Title: 60S ribosomal protein L11 (rpl11) in Xenopus tropicalis

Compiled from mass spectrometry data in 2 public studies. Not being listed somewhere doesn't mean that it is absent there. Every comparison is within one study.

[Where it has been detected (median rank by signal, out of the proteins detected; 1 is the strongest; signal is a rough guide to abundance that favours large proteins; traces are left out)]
• toe tip — rank 470 of 2300 (1 study)
• embryo — rank 500 of 1900 (1 study)
• back skin — rank 590 of 2100 (1 study)
• toe tip with claw — rank 620 of 2100 (1 study)